Sec63 (Translocation protein SEC63 homolog) in Mus musculus (entries 1 to 177 of 354)

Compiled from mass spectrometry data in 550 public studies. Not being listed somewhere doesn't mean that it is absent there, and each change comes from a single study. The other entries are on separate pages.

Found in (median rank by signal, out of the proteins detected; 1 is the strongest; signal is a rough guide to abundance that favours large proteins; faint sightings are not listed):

* NSC-34 cells — rank 350 of 6300 (1 study)
* lung fibroblasts — rank 400 of 7100 (1 study)
* TtT/GF cells — rank 260 of 2000 (1 study)
* KPK cells — rank 390 of 3700 (1 study)
* KP-1 cells — rank 390 of 3600 (1 study)
* pericytes — rank 600 of 5000 (1 study)
* pancreas — rank 590 of 4800 (4 studies, 370 to 820)
* Neuro-2a cells — rank 690 of 5200 (4 studies, 380 to 1100)
* circle of Willis — rank 610 of 4000 (1 study)
* cancer-associated fibroblasts — rank 770 of 5500 (1 study)
* lymph node T cells — rank 930 of 7000 (1 study)
* cortical astrocytes — rank 900 of 6500 (1 study)
* lacrimal gland — rank 450 of 1500 (1 study)
* lymph node fibroblastic reticular cells — rank 620 of 2800 (1 study)
* B16-F10 cells — rank 1100 of 7400 (1 study)
* tenocytes — rank 970 of 6200 (1 study)
* ML-1 cells — rank 1000 of 7000 (1 study)
* primary hepatocytes — rank 870 of 4900 (2 studies, 820 to 930)
* fibroblasts — rank 1000 of 6400 (2 studies, 910 to 1100)
* hepatocytes — rank 780 of 3900 (5 studies, 440 to 1300)
* N9 microglia — rank 1000 of 6300 (1 study)
* orthotopic ovarian tumor — rank 400 of 930 (1 study)
* LLC cells — rank 990 of 5500 (1 study)
* liver-recruited macrophages — rank 930 of 4600 (1 study)
* primary myoblasts — rank 980 of 5000 (2 studies, 830 to 1100)
* B16 cells — rank 1100 of 5600 (1 study)
* spinal cord neural stem cells — rank 1100 of 5400 (1 study)
* spermatogonia — rank 1100 of 5900 (2 studies, 960 to 1300)
* podocytes — rank 1100 of 5500 (2 studies, 900 to 1300)
* Paneth cells (Mus musculus with Salmonella enterica) — rank 1000 of 4600 (1 study)
* embryo head — rank 1300 of 7400 (1 study)
* spermatocytes — rank 1300 of 7000 (1 study)
* glomeruli — rank 1500 of 9700 (1 study)
* spinal cord stem cell cultures — rank 1100 of 4900 (1 study)
* intestinal crypt (Paneth cell-enriched) — rank 480 of 1000 (1 study)
* diaphragm — rank 1200 of 6100 (1 study)
* intestinal villus — rank 490 of 1000 (1 study)
* Paneth cells — rank 1000 of 4600 (1 study)
* mast cells — rank 1200 of 6600 (1 study)
* gastric epithelial cells — rank 1000 of 4400 (1 study)
* liver — rank 1100 of 4800 (88 studies, middle half 890 to 1300)
* embryonic fibroblasts — rank 1100 of 5000 (25 studies, middle half 880 to 1600)
* hematopoietic progenitor cells — rank 1300 of 6600 (1 study)
* NIH-3T3 cells — rank 1100 of 4900 (7 studies, 700 to 2100)
* bEnd.3 cells — rank 1200 of 5300 (2 studies, 1100 to 1300)
* liver sinusoidal endothelial cells — rank 1300 of 6500 (1 study)
* submandibular gland — rank 1000 of 3900 (1 study)
* colon epithelial cells — rank 1200 of 4700 (5 studies, 860 to 1200)
* kidney tubules — rank 1400 of 6100 (2 studies, 430 to 2300)
* glomerular endothelial cells — rank 1100 of 4000 (1 study)
* LM3 cells — rank 1300 of 5800 (1 study)
* pancreatic islets — rank 1400 of 5900 (5 studies, 980 to 1700)
* hepatoma cells — rank 1600 of 8600 (1 study)
* MutuDC cells — rank 1500 of 6400 (1 study)
* head — rank 1400 of 5800 (1 study)
* ileum — rank 1400 of 6100 (1 study)
* MPC3 cells — rank 930 of 2500 (1 study)
* preosteoclasts — rank 1400 of 5600 (1 study)
* mesangial cells — rank 1100 of 3500 (1 study)
* forebrain — rank 1600 of 7600 (1 study)
* cytotoxic T cells — rank 1500 of 6600 (5 studies, 1500 to 2100)
* T-cell blasts — rank 1200 of 4100 (1 study)
* immortalized macrophages — rank 1300 of 4900 (1 study)
* MIN6 cells — rank 1400 of 5600 (2 studies, 1400 to 1500)
* skin fibroblasts — rank 1400 of 5400 (1 study)
* IMG microglial cells — rank 1700 of 7700 (2 studies, 1400 to 2000)
* superior mesenteric artery — rank 960 of 2400 (1 study)
* colon epithelium (Mus musculus with Citrobacter rodentium) — rank 1600 of 6300 (1 study)
* C2C12 cells — rank 1500 of 6100 (2 studies, 800 to 2300)
* visceral adipose tissue — rank 1800 of 8700 (1 study)
* bone marrow inflammatory monocytes — rank 1600 of 6700 (1 study)
* subcutaneous adipose tissue — rank 1900 of 8700 (1 study)
* Th17 cells — rank 1400 of 4600 (2 studies, 790 to 2000)
* mIMCD-3 cells — rank 1400 of 4700 (1 study)
* CGR8 cells — rank 1600 of 6000 (1 study)
* lineage-negative bone marrow cells — rank 1300 of 4000 (1 study)
* BV-2 cells — rank 1600 of 6000 (5 studies, 1400 to 1800)
* Pfa1 cells — rank 1400 of 4100 (1 study)
* lung adenocarcinoma cells — rank 1600 of 5500 (1 study)
* granulosa cells — rank 1200 of 3200 (1 study)
* Th2 cells — rank 1800 of 7200 (2 studies, 1200 to 2400)
* sperm — rank 1400 of 4600 (2 studies, 1100 to 1800)
* CLU177 cells — rank 1400 of 4100 (1 study)
* osteoclasts — rank 1300 of 3400 (1 study)
* liver endothelial cells — rank 1400 of 4100 (1 study)
* bone marrow-derived dendritic cells (Mus musculus with Murine coronavirus) — rank 1100 of 2600 (1 study)
* RAW264.7 cells — rank 1600 of 5100 (4 studies, 1300 to 1700)
* adipose tissue — rank 1800 of 6500 (1 study)
* Hoxb8-derived macrophages — rank 1600 of 5100 (2 studies, 1400 to 1800)
* spinal cord macrophages — rank 2000 of 8400 (1 study)
* T cells — rank 1700 of 6100 (3 studies, 920 to 2700)
* calvarial osteoblasts — rank 1600 of 4800 (1 study)
* Y1 cells — rank 1300 of 3400 (1 study)
* proximal colon — rank 1700 of 5900 (1 study)
* embryo — rank 1700 of 5400 (2 studies, 1400 to 1900)
* intestinal organoids — rank 1500 of 4600 (3 studies, 1100 to 2200)
* pancreatic epithelial cells — rank 1700 of 5400 (1 study)
* bone marrow pro/pre-B cells — rank 1500 of 4200 (1 study)
* pancreatic cancer organoids — rank 1600 of 5100 (1 study)
* peritoneal macrophages — rank 1900 of 6800 (1 study)
* cultured microglia — rank 1900 of 7000 (1 study)
* gonadal white adipocytes — rank 2000 of 7600 (1 study)
* macrophages — rank 1700 of 5500 (2 studies, 1500 to 2000)
* intestinal epithelial cells — rank 2000 of 7300 (1 study)
* bone marrow — rank 2100 of 7600 (2 studies, 2000 to 2100)
* cortical cultures (Mus musculus with Human alphaherpesvirus 1) — rank 1500 of 4100 (1 study)
* immortalized bone marrow-derived macrophages — rank 1800 of 5700 (2 studies, 1600 to 1900)
* round spermatids — rank 1900 of 6100 (2 studies, 1300 to 2400)
* small intestine epithelium — rank 1600 of 4200 (2 studies, 1400 to 1700)
* blood progenitor cells — rank 2200 of 8300 (1 study)
* thymus — rank 2100 of 7800 (3 studies, 1200 to 2200)
* oocytes — rank 1500 of 3600 (4 studies, 1100 to 3000)
* bone marrow-derived macrophages — rank 1800 of 5600 (10 studies, middle half 1400 to 2000)
* pre-B cells — rank 1400 of 3100 (1 study)
* cortical neurons — rank 1900 of 5800 (6 studies, 1700 to 3100)
* anterior presomitic mesoderm — rank 2200 of 7500 (1 study)
* forebrain excitatory neurons — rank 1700 of 4700 (1 study)
* sublingual gland — rank 1600 of 3900 (1 study)
* bone marrow-derived dendritic cells — rank 1300 of 2900 (2 studies, 1000 to 1600)
* natural killer cells — rank 1700 of 4600 (2 studies, 1600 to 1800)
* activated CD4+ T cells — rank 1700 of 4600 (2 studies, 1600 to 1800)
* B cells — rank 2000 of 6000 (3 studies, 1700 to 2800)
* C2C12 myotubes — rank 1500 of 3800 (3 studies, 1200 to 2200)
* pulmonary artery smooth muscle cells — rank 1200 of 2200 (1 study)
* glomerulus — rank 1600 of 4200 (3 studies, 1300 to 2800)
* activated B cells — rank 2200 of 7800 (2 studies)
* cardiomyocytes — rank 1900 of 5800 (2 studies, 1500 to 2400)
* E0771 cells — rank 2000 of 6000 (1 study)
* AML cells — rank 1900 of 5600 (1 study)
* somites — rank 2200 of 7500 (1 study)
* MII oocytes — rank 1900 of 5200 (3 studies, 1100 to 2200)
* jejunum — rank 1900 of 5400 (3 studies, 1700 to 2000)
* distal colon — rank 2000 of 6000 (1 study)
* cardiac outflow tract — rank 2000 of 6200 (1 study)
* neural stem cells — rank 1600 of 4000 (3 studies, 1400 to 1800)
* MEF cells — rank 1900 of 5100 (1 study)
* colon (Mus musculus with Citrobacter rodentium) — rank 1800 of 4700 (1 study)
* GT1-7 cells — rank 1600 of 3700 (1 study)
* paw skin — rank 2200 of 6900 (2 studies)
* reprogrammed hepatocytes — rank 1600 of 3800 (1 study)
* CD8+ T cells — rank 2100 of 6700 (12 studies, middle half 1300 to 3000)
* large intestine — rank 2300 of 7300 (1 study)
* kidney — rank 2000 of 5800 (20 studies, middle half 1700 to 2600)
* NCU10K cells — rank 1600 of 3600 (1 study)
* muscle stem cells — rank 2000 of 5900 (2 studies, 1900 to 2200)
* spleen B cells — rank 2000 of 5900 (2 studies, 2000 to 2100)
* hippocampal neurons — rank 2300 of 7300 (2 studies, 2200 to 2400)
* dorsal root ganglion — rank 2400 of 7900 (3 studies, 1300 to 2700)
* kidney glomerulus — rank 2500 of 8800 (1 study)
* J774A.1 cells — rank 2100 of 5900 (1 study)
* cortical thymic epithelial cells — rank 1500 of 2900 (1 study)
* brain endothelial cells — rank 1900 of 4900 (4 studies, 1700 to 2700)
* lung — rank 2100 of 6000 (14 studies, middle half 1800 to 2700)
* prostate — rank 1500 of 3100 (2 studies, 1400 to 1700)
* alveolar type 2 cells — rank 1700 of 3700 (1 study)
* muscle — rank 1600 of 3500 (1 study)
* full-grown oocytes — rank 1700 of 3800 (2 studies, 1600 to 1900)
* MH22a cells — rank 2200 of 6300 (1 study)
* gonadal adipose tissue — rank 2200 of 6400 (1 study)
* intestine — rank 2400 of 7600 (3 studies, 2300 to 3400)
* naive CD4+ T cells — rank 1800 of 4200 (2 studies, 1600 to 2100)
* AML12 cells — rank 1800 of 4100 (3 studies, 1800 to 1900)
* pluripotent stem cells — rank 2400 of 7000 (1 study)
* Hoxb8 progenitor cells — rank 1900 of 4800 (1 study)
* cortical cultures — rank 1800 of 4200 (1 study)
* CD4+ T cells — rank 2400 of 7100 (6 studies, 1400 to 4000)
* cardiac endothelial cells — rank 1300 of 2100 (1 study)
* striatum — rank 2500 of 7800 (3 studies, 2500 to 3000)
* cortical neurons (Mus musculus with West Nile virus) — rank 2000 of 4800 (1 study)
* Ba/F3 cells — rank 2100 of 5300 (2 studies)
* lung tumor — rank 2100 of 5000 (2 studies, 2000 to 2100)
* stomach — rank 2600 of 7700 (3 studies, 1700 to 2900)
* naive CD8+ T cells — rank 2000 of 4700 (2 studies, 1800 to 2300)
* late 2-cell embryo — rank 2100 of 5200 (2 studies, 1800 to 2500)
* mini-oocytes — rank 2300 of 6000 (1 study)
* Hoxb8-FL cells — rank 1500 of 2600 (1 study)
* ovary — rank 2500 of 6900 (2 studies, 2000 to 2900)